## Aedes aegypti AP-2 complex subunit alpha (5564871) [Q17CP2]

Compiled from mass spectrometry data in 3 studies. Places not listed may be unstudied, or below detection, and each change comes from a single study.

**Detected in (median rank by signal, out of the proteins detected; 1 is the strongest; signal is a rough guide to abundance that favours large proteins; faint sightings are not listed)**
* Aag-2 cells [no. 220 of 1400 (1 study)]
* Aag-2 cells (Aedes aegypti with Chikungunya virus) [no. 240 of 1300 (1 study)]
* testis (Aedes aegypti with Wolbachia pipientis) [no. 760 of 2400 (1 study)]
* embryo (Aedes aegypti with Wolbachia pipientis) [no. 560 of 1000 (1 study)]
* midgut [no. 1500 of 2900 (1 study)]